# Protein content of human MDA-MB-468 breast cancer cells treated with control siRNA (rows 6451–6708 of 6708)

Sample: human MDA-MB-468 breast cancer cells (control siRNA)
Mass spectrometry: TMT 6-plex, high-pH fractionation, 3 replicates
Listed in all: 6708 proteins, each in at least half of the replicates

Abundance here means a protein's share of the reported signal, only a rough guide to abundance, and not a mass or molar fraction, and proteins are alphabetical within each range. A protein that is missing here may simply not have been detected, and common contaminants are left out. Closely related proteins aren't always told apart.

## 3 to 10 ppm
{"Symbol": "CXorf38", "Protein": "Uncharacterized protein CXorf38"}
{"Symbol": "DAPP1", "Protein": "Dual adapter for phosphotyrosine and 3-phosphotyrosine and 3-phosphoinositide"}
{"Symbol": "GPATCH2", "Protein": "G patch domain-containing protein 2"}
{"Symbol": "HNRNPCL2", "Protein": "Heterogeneous nuclear ribonucleoprotein C-like 2"}
{"Symbol": "LRCH1", "Protein": "Leucine-rich repeat and calponin homology domain-containing protein 1"}
{"Symbol": "RNF216", "Protein": "E3 ubiquitin-protein ligase RNF216"}
{"Symbol": "TTC39C", "Protein": "Tetratricopeptide repeat protein 39C"}
{"Symbol": "UBE2E2", "Protein": "Ubiquitin-conjugating enzyme E2 E2"}
{"Symbol": "ZNF629", "Protein": "Zinc finger protein 629"}

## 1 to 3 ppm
{"Symbol": "ABL2", "Protein name": "Tyrosine-protein kinase ABL2"}
{"Symbol": "ACTA1", "Protein name": "Actin, alpha skeletal muscle"}
{"Symbol": "ACTG1", "Protein name": "Actin, cytoplasmic 2, N-terminally processed"}
{"Symbol": "ADCK5", "Protein name": "Uncharacterized aarF domain-containing protein kinase 5"}
{"Symbol": "ADCY6", "Protein name": "Adenylate cyclase type 6"}
{"Symbol": "AGMAT", "Protein name": "Guanidino acid hydrolase, mitochondrial"}
{"Symbol": "AKT3", "Protein name": "RAC-gamma serine/threonine-protein kinase"}
{"Symbol": "APAF1", "Protein name": "Apoptotic protease-activating factor 1"}
{"Symbol": "APPL2", "Protein name": "DCC-interacting protein 13-beta"}
{"Symbol": "ARHGAP10", "Protein name": "Rho GTPase-activating protein 10"}
{"Symbol": "ARHGAP31", "Protein name": "Rho GTPase-activating protein 31"}
{"Symbol": "ARHGEF40", "Protein name": "Rho guanine nucleotide exchange factor 40"}
{"Symbol": "ARNT", "Protein name": "Aryl hydrocarbon receptor nuclear translocator"}
{"Symbol": "AS3MT", "Protein name": "Arsenite methyltransferase"}
{"Symbol": "ATM", "Protein name": "Serine-protein kinase ATM"}
{"Symbol": "ATP1A3", "Protein name": "Sodium/potassium-transporting ATPase subunit alpha-3"}
{"Symbol": "ATP2A1", "Protein name": "Sarcoplasmic/endoplasmic reticulum calcium ATPase 1"}
{"Symbol": "BCL7C", "Protein name": "B-cell CLL/lymphoma 7 protein family member C"}
{"Symbol": "BIN1", "Protein name": "Myc box-dependent-interacting protein 1"}
{"Symbol": "BLM", "Protein name": "RecQ-like DNA helicase BLM"}
{"Symbol": "C1orf226", "Protein name": "Uncharacterized protein C1orf226"}
{"Symbol": "C2orf43", "Protein name": "UPF0554 protein C2orf43"}
{"Symbol": "CABIN1", "Protein name": "Calcineurin-binding protein cabin-1"}
{"Symbol": "CARD14", "Protein name": "Caspase recruitment domain-containing protein 14"}
{"Symbol": "CASTOR1", "Protein name": "Cytosolic arginine sensor for mTORC1 subunit 1"}
{"Symbol": "CCND3", "Protein name": "G1/S-specific cyclin-D3"}
{"Symbol": "CEBPA", "Protein name": "CCAAT/enhancer-binding protein alpha"}
{"Symbol": "CENPE", "Protein name": "Centromere-associated protein E"}
{"Symbol": "CEP41", "Protein name": "Centrosomal protein of 41 kDa"}
{"Symbol": "COMMD3", "Protein name": "COMM domain-containing protein 3"}
{"Symbol": "CRACDL", "Protein name": "CRACD-like protein"}
{"Symbol": "CREBBP", "Protein name": "CREB-binding protein"}
{"Symbol": "CRTC1", "Protein name": "CREB-regulated transcription coactivator 1"}
{"Symbol": "CRYBG3", "Protein name": "Very large A-kinase anchor protein"}
{"Symbol": "CSGALNACT2", "Protein name": "Chondroitin sulfate N-acetylgalactosaminyltransferase 2"}
{"Symbol": "CUL9", "Protein name": "Cullin-9"}
{"Symbol": "DAPK2", "Protein name": "Death-associated protein kinase 2"}
{"Symbol": "DCUN1D3", "Protein name": "DCN1-like protein 3"}
{"Symbol": "DFFB", "Protein name": "DNA fragmentation factor subunit beta"}
{"Symbol": "DGKQ", "Protein name": "Diacylglycerol kinase theta"}
{"Symbol": "DHDDS", "Protein name": "Dehydrodolichyl diphosphate synthase complex subunit DHDDS"}
{"Symbol": "DOLPP1", "Protein name": "Dolichyldiphosphatase 1"}
{"Symbol": "DOPEY1", "Protein name": "Protein dopey-1"}
{"Symbol": "DROSHA", "Protein name": "Ribonuclease 3"}
{"Symbol": "DVL1", "Protein name": "Segment polarity protein dishevelled homolog DVL-1"}
{"Symbol": "E9PCH4", "Protein name": "Rap guanine nucleotide exchange factor 6"}
{"Symbol": "EFNB2", "Protein name": "Ephrin-B2"}
{"Symbol": "EHD2", "Protein name": "EH domain-containing protein 2"}
{"Symbol": "EIF2AK3", "Protein name": "Eukaryotic translation initiation factor 2-alpha kinase 3"}
{"Symbol": "ENDOV", "Protein name": "Endonuclease V"}
{"Symbol": "EPB41L4B", "Protein name": "Band 4.1-like protein 4B"}
{"Symbol": "ERO1B", "Protein name": "ERO1-like protein beta"}
{"Symbol": "FAM117B", "Protein name": "Protein FAM117B"}
{"Symbol": "FBXO28", "Protein name": "F-box only protein 28"}
{"Symbol": "FERMT1", "Protein name": "Fermitin family homolog 1"}
{"Symbol": "FLNC", "Protein name": "Filamin-C"}
{"Symbol": "FLVCR1", "Protein name": "Choline/ethanolamine transporter FLVCR1"}
{"Symbol": "FOSL1", "Protein name": "Fos-related antigen 1"}
{"Symbol": "FOXP1", "Protein name": "Forkhead box protein P1"}
{"Symbol": "FRY", "Protein name": "Protein furry homolog"}
{"Symbol": "FSD1", "Protein name": "Fibronectin type III and SPRY domain-containing protein 1"}
{"Symbol": "GAB1", "Protein name": "GRB2-associated-binding protein 1"}
{"Symbol": "GALNT10", "Protein name": "Polypeptide N-acetylgalactosaminyltransferase 10"}
{"Symbol": "GALNT4", "Protein name": "Polypeptide N-acetylgalactosaminyltransferase 4"}
{"Symbol": "GAMT", "Protein name": "Guanidinoacetate N-methyltransferase"}
{"Symbol": "GARRE1", "Protein name": "Granule associated Rac and RHOG effector protein 1"}
{"Symbol": "GATA6", "Protein name": "Transcription factor GATA-6"}
{"Symbol": "GFER", "Protein name": "FAD-linked sulfhydryl oxidase ALR"}
{"Symbol": "GMEB2", "Protein name": "Glucocorticoid modulatory element-binding protein 2"}
{"Symbol": "GNA12", "Protein name": "Guanine nucleotide-binding protein subunit alpha-12"}
{"Symbol": "GPANK1", "Protein name": "G patch domain and ankyrin repeat-containing protein 1"}
{"Symbol": "GPBP1", "Protein name": "GC-rich promoter binding protein 1, isoform CRA_c"}
{"Symbol": "GRAMD4", "Protein name": "GRAM domain-containing protein 4"}
{"Symbol": "GRK5", "Protein name": "G protein-coupled receptor kinase 5"}
{"Symbol": "GSKIP", "Protein name": "GSK3B-interacting protein"}
{"Symbol": "GSTM5", "Protein name": "Glutathione S-transferase Mu 5"}
{"Symbol": "HACL1", "Protein name": "2-hydroxyacyl-CoA lyase 1"}
{"Symbol": "HCFC2", "Protein name": "Host cell factor 2"}
{"Symbol": "HLA-G", "Protein name": "HLA class I histocompatibility antigen, alpha chain G"}
{"Symbol": "HRAS", "Protein name": "GTPase HRas"}
{"Symbol": "ICE1", "Protein name": "Little elongation complex subunit 1"}
{"Symbol": "ICE2", "Protein name": "Little elongation complex subunit 2"}
{"Symbol": "IGF2BP1", "Protein name": "Insulin-like growth factor 2 mRNA-binding protein 1"}
{"Symbol": "INO80D", "Protein name": "INO80 complex subunit D"}
{"Symbol": "ITPR1", "Protein name": "Inositol 1,4,5-trisphosphate-gated calcium channel ITPR1"}
{"Symbol": "KANSL2", "Protein name": "KAT8 regulatory NSL complex subunit 2"}
{"Symbol": "KANSL3", "Protein name": "KAT8 regulatory NSL complex subunit 3"}
{"Symbol": "KAT6A", "Protein name": "Histone acetyltransferase KAT6A"}
{"Symbol": "KCTD12", "Protein name": "BTB/POZ domain-containing protein KCTD12"}
{"Symbol": "KCTD21", "Protein name": "BTB/POZ domain-containing protein KCTD21"}
{"Symbol": "KDM6A", "Protein name": "Lysine-specific demethylase 6A"}
{"Symbol": "KIF18B", "Protein name": "Kinesin-like protein KIF18B"}
{"Symbol": "KIF2B", "Protein name": "Kinesin-like protein KIF2B"}
{"Symbol": "L3HYPDH", "Protein name": "Trans-3-hydroxy-L-proline dehydratase"}
{"Symbol": "LZTS2", "Protein name": "Leucine zipper putative tumor suppressor 2"}
{"Symbol": "MANEAL", "Protein name": "Glycoprotein endo-alpha-1,2-mannosidase-like protein"}
{"Symbol": "MAP2K6", "Protein name": "Dual specificity mitogen-activated protein kinase kinase 6"}
{"Symbol": "MAP4K4", "Protein name": "Mitogen-activated protein kinase kinase kinase kinase 4"}
{"Symbol": "MARCHF7", "Protein name": "E3 ubiquitin-protein ligase MARCHF7"}
{"Symbol": "MBNL2", "Protein name": "Muscleblind-like protein 2"}
{"Symbol": "MCRIP2", "Protein name": "MAPK regulated corepressor interacting protein 2"}
{"Symbol": "MECR", "Protein name": "Enoyl-[acyl-carrier-protein] reductase, mitochondrial"}
{"Symbol": "MFSD5", "Protein name": "Molybdate-anion transporter"}
{"Symbol": "Mgu", "Protein name": "Uroporphyrinogen-III synthase"}
{"Symbol": "MIS18BP1", "Protein name": "Mis18-binding protein 1"}
{"Symbol": "MLPH", "Protein name": "Melanophilin"}
{"Symbol": "MLST8", "Protein name": "Target of rapamycin complex subunit LST8"}
{"Symbol": "MNS1", "Protein name": "Meiosis-specific nuclear structural protein 1"}
{"Symbol": "MOSPD2", "Protein name": "Motile sperm domain-containing protein 2"}
{"Symbol": "MPLKIP", "Protein name": "M-phase-specific PLK1-interacting protein"}
{"Symbol": "MPV17L2", "Protein name": "Mpv17-like protein 2"}
{"Symbol": "MSI1", "Protein name": "RNA-binding protein Musashi homolog 1"}
{"Symbol": "MYBL2", "Protein name": "Myb-related protein B"}
{"Symbol": "MYLK2", "Protein name": "Myosin light chain kinase 2, skeletal/cardiac muscle"}
{"Symbol": "NACA2", "Protein name": "Nascent polypeptide-associated complex subunit alpha-2"}
{"Symbol": "NBEA", "Protein name": "Neurobeachin"}
{"Symbol": "NCALD", "Protein name": "Neurocalcin-delta"}
{"Symbol": "NCOA6", "Protein name": "Nuclear receptor coactivator 6"}
{"Symbol": "NECTIN1", "Protein name": "Nectin-1"}
{"Symbol": "NOTCH1", "Protein name": "Neurogenic locus notch homolog protein 1"}
{"Symbol": "NOTCH2", "Protein name": "Neurogenic locus notch homolog protein 2"}
{"Symbol": "NR3C1", "Protein name": "Glucocorticoid receptor"}
{"Symbol": "NRBF2", "Protein name": "Nuclear receptor-binding factor 2"}
{"Symbol": "ORC6", "Protein name": "Origin recognition complex subunit 6"}
{"Symbol": "P3H2", "Protein name": "Prolyl 3-hydroxylase 2"}
{"Symbol": "PACS2", "Protein name": "Phosphofurin acidic cluster sorting protein 2"}
{"Symbol": "PANK1", "Protein name": "Pantothenate kinase 1"}
{"Symbol": "PBX1", "Protein name": "Pre-B-cell leukemia transcription factor 1"}
{"Symbol": "PFKFB4", "Protein name": "6-phosphofructo-2-kinase/fructose-2,6-bisphosphatase 4"}
{"Symbol": "PGK2", "Protein name": "Phosphoglycerate kinase 2"}
{"Symbol": "PHC3", "Protein name": "Polyhomeotic-like protein 3"}
{"Symbol": "PHF12", "Protein name": "PHD finger protein 12"}
{"Symbol": "PIK3R2", "Protein name": "Phosphatidylinositol 3-kinase regulatory subunit beta"}
{"Symbol": "PIP5K1C", "Protein name": "Phosphatidylinositol 4-phosphate 5-kinase type-1 gamma"}
{"Symbol": "PKMYT1", "Protein name": "Membrane-associated tyrosine- and threonine-specific cdc2-inhibitory kinase"}
{"Symbol": "PLCD3", "Protein name": "1-phosphatidylinositol 4,5-bisphosphate phosphodiesterase delta-3"}
{"Symbol": "PLXNB3", "Protein name": "Plexin-B3"}
{"Symbol": "POLR3E", "Protein name": "DNA-directed RNA polymerase III subunit RPC5"}
{"Symbol": "PPIAL4G", "Protein name": "Peptidyl-prolyl cis-trans isomerase A-like 4G"}
{"Symbol": "PPP1R13B", "Protein name": "Apoptosis-stimulating of p53 protein 1"}
{"Symbol": "PPP2R5B", "Protein name": "Serine/threonine-protein phosphatase 2A 56 kDa regulatory subunit beta isoform"}
{"Symbol": "PPP3CB", "Protein name": "Serine/threonine-protein phosphatase 2B catalytic subunit beta isoform"}
{"Symbol": "RAB3A", "Protein name": "Ras-related protein Rab-3A"}
{"Symbol": "RAB3IL1", "Protein name": "Guanine nucleotide exchange factor for Rab-3A"}
{"Symbol": "RANBP10", "Protein name": "Ran-binding protein 10"}
{"Symbol": "RASA3", "Protein name": "Ras GTPase-activating protein 3"}
{"Symbol": "RBL1", "Protein name": "Retinoblastoma-like protein 1"}
{"Symbol": "RBM4B", "Protein name": "RNA-binding protein 4B"}
{"Symbol": "RC3H1", "Protein name": "Roquin-1"}
{"Symbol": "RELB", "Protein name": "Transcription factor RelB"}
{"Symbol": "REST", "Protein name": "RE1-silencing transcription factor"}
{"Symbol": "RGPD1", "Protein name": "RANBP2-like and GRIP domain-containing protein 1"}
{"Symbol": "RIMS3", "Protein name": "Regulating synaptic membrane exocytosis protein 3"}
{"Symbol": "RNASEH2C", "Protein name": "Ribonuclease H2 subunit C"}
{"Symbol": "RNF126", "Protein name": "E3 ubiquitin-protein ligase RNF126"}
{"Symbol": "RNF168", "Protein name": "E3 ubiquitin-protein ligase RNF168"}
{"Symbol": "RNF41", "Protein name": "E3 ubiquitin-protein ligase NRDP1"}
{"Symbol": "RPL22L1", "Protein name": "60S ribosomal protein L22-like 1"}
{"Symbol": "RUFY2", "Protein name": "RUN and FYVE domain-containing protein 2"}
{"Symbol": "RUFY3", "Protein name": "Protein RUFY3"}
{"Symbol": "RUNDC1", "Protein name": "RUN domain-containing protein 1"}
{"Symbol": "SCOC", "Protein name": "Short coiled-coil protein"}
{"Symbol": "SETD6", "Protein name": "N-lysine methyltransferase SETD6"}
{"Symbol": "SETDB1", "Protein name": "Histone-lysine N-methyltransferase SETDB1"}
{"Symbol": "SHANK2", "Protein name": "SH3 and multiple ankyrin repeat domains protein 2"}
{"Symbol": "SHPK", "Protein name": "Sedoheptulokinase"}
{"Symbol": "SIPA1", "Protein name": "Signal-induced proliferation-associated protein 1"}
{"Symbol": "SIX4", "Protein name": "Homeobox protein SIX4"}
{"Symbol": "SIX5", "Protein name": "Homeobox protein SIX5"}
{"Symbol": "SKIL", "Protein name": "Ski-like protein"}
{"Symbol": "SLC18B1", "Protein name": "MFS-type transporter SLC18B1"}
{"Symbol": "SLC25A46", "Protein name": "Mitochondrial outer membrane protein SLC25A46"}
{"Symbol": "SLC35A1", "Protein name": "CMP-sialic acid transporter"}
{"Symbol": "SLC49A4", "Protein name": "Solute carrier family 49 member 4"}
{"Symbol": "SNX24", "Protein name": "Sorting nexin-24"}
{"Symbol": "SP140L", "Protein name": "Nuclear body protein SP140-like protein"}
{"Symbol": "SRD5A1", "Protein name": "3-oxo-5-alpha-steroid 4-dehydrogenase 1"}
{"Symbol": "STIM2", "Protein name": "Stromal interaction molecule 2"}
{"Symbol": "TAF1", "Protein name": "Transcription initiation factor TFIID subunit 1"}
{"Symbol": "TAF12", "Protein name": "Transcription initiation factor TFIID subunit 12"}
{"Symbol": "TANC2", "Protein name": "Protein TANC2"}
{"Symbol": "TBC1D31", "Protein name": "TBC1 domain family member 31"}
{"Symbol": "TBCK", "Protein name": "TBC domain-containing protein kinase-like protein"}
{"Symbol": "TGDS", "Protein name": "dTDP-D-glucose 4,6-dehydratase"}
{"Symbol": "TIAM1", "Protein name": "Rho guanine nucleotide exchange factor TIAM1"}
{"Symbol": "TLE4", "Protein name": "Transducin-like enhancer protein 4"}
{"Symbol": "TMEM106C", "Protein name": "Transmembrane protein 106C"}
{"Symbol": "TMEM115", "Protein name": "Transmembrane protein 115"}
{"Symbol": "TMEM120B", "Protein name": "Transmembrane protein 120B"}
{"Symbol": "TMEM179B", "Protein name": "Transmembrane protein 179B"}
{"Symbol": "TMEM222", "Protein name": "Transmembrane protein 222"}
{"Symbol": "TMEM49", "Protein name": "Transmembrane protein 49, isoform CRA_b"}
{"Symbol": "TMEM51", "Protein name": "Transmembrane protein 51"}
{"Symbol": "TMPPE", "Protein name": "Transmembrane protein with metallophosphoesterase domain"}
{"Symbol": "TNIP1", "Protein name": "TNFAIP3-interacting protein 1"}
{"Symbol": "TRIM3", "Protein name": "Tripartite motif-containing protein 3"}
{"Symbol": "TRIM41", "Protein name": "E3 ubiquitin-protein ligase TRIM41"}
{"Symbol": "USP3", "Protein name": "Ubiquitin carboxyl-terminal hydrolase 3"}
{"Symbol": "VPS41", "Protein name": "Vacuolar protein sorting-associated protein 41 homolog"}
{"Symbol": "VRK3", "Protein name": "Serine/threonine-protein kinase VRK3"}
{"Symbol": "VSIR", "Protein name": "V-type immunoglobulin domain-containing suppressor of T-cell activation"}
{"Symbol": "WDSUB1", "Protein name": "WD repeat, SAM and U-box domain-containing protein 1"}
{"Symbol": "WFS1", "Protein name": "Wolframin"}
{"Symbol": "XYLB", "Protein name": "Xylulose kinase"}
{"Symbol": "XYLT2", "Protein name": "Xylosyltransferase 2"}
{"Symbol": "YEATS2", "Protein name": "YEATS domain-containing protein 2"}
{"Symbol": "ZBTB24", "Protein name": "Zinc finger and BTB domain-containing protein 24"}
{"Symbol": "ZKSCAN1", "Protein name": "Zinc finger protein with KRAB and SCAN domains 1"}
{"Symbol": "ZNF221", "Protein name": "Zinc finger protein 221"}
{"Symbol": "ZNF277", "Protein name": "Zinc finger protein 277"}
{"Symbol": "ZNF608", "Protein name": "Zinc finger protein 608"}

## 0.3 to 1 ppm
{"Gene name": "AKAP11", "Name": "A-kinase anchor protein 11"}
{"Gene name": "ALPI", "Name": "Intestinal-type alkaline phosphatase"}
{"Gene name": "ARHGEF35", "Name": "Rho guanine nucleotide exchange factor 35"}
{"Gene name": "CDKL5", "Name": "Cyclin-dependent kinase-like 5"}
{"Gene name": "CERS5", "Name": "Ceramide synthase 5"}
{"Gene name": "CHD7", "Name": "Chromodomain-helicase-DNA-binding protein 7"}
{"Gene name": "CRTC2", "Name": "CREB-regulated transcription coactivator 2"}
{"Gene name": "FBXO46", "Name": "F-box only protein 46"}
{"Gene name": "GAS2L1", "Name": "GAS2-like protein 1"}
{"Gene name": "GEMIN7", "Name": "Gem-associated protein 7"}
{"Gene name": "IGF1R", "Name": "Insulin-like growth factor 1 receptor"}
{"Gene name": "IL27RA", "Name": "Interleukin-27 receptor subunit alpha"}
{"Gene name": "MARK3", "Name": "MAP/microtubule affinity-regulating kinase 3"}
{"Gene name": "MAST4", "Name": "Microtubule-associated serine/threonine-protein kinase 4"}
{"Gene name": "NFX1", "Name": "Transcriptional repressor NF-X1"}
{"Gene name": "NSMAF", "Name": "Protein FAN"}
{"Gene name": "PACC1", "Name": "Proton-activated chloride channel"}
{"Gene name": "PIGR", "Name": "Polymeric immunoglobulin receptor"}
{"Gene name": "PIPSL", "Name": "Putative PIP5K1A and PSMD4-like protein"}
{"Gene name": "PPIAL4H", "Name": "Peptidyl-prolyl cis-trans isomerase A-like 4H"}
{"Gene name": "RANBP6", "Name": "Ran-binding protein 6"}
{"Gene name": "REXO1", "Name": "RNA exonuclease 1 homolog"}
{"Gene name": "RRAGD", "Name": "Ras-related GTP-binding protein D"}
{"Gene name": "SMAD1", "Name": "Mothers against decapentaplegic homolog 1"}
{"Gene name": "SMARCD3", "Name": "SWI/SNF-related matrix-associated actin-dependent regulator of chromatin subfamily D member 3"}
{"Gene name": "TBC1D12", "Name": "TBC1 domain family member 12"}
{"Gene name": "TLR3", "Name": "Toll-like receptor 3"}
{"Gene name": "TRAF3IP2", "Name": "E3 ubiquitin ligase TRAF3IP2"}
{"Gene name": "TRIM21", "Name": "E3 ubiquitin-protein ligase TRIM21"}
{"Gene name": "UQCC6", "Name": "Ubiquinol-cytochrome c reductase complex assembly factor 6"}
{"Gene name": "WARS", "Name": "T1-TrpRS"}
{"Gene name": "WASH6P", "Name": "WAS protein family homolog 6"}
{"Gene name": "WWC3", "Name": "Protein WWC3"}
{"Gene name": "YAF2", "Name": "YY1-associated factor 2"}
{"Gene name": "ZCCHC9", "Name": "Zinc finger CCHC domain-containing protein 9"}
{"Gene name": "ZNF264", "Name": "Zinc finger protein 264"}
{"Gene name": "ZNF414", "Name": "Zinc finger protein 414"}
{"Gene name": "ZNF773", "Name": "Zinc finger protein 773"}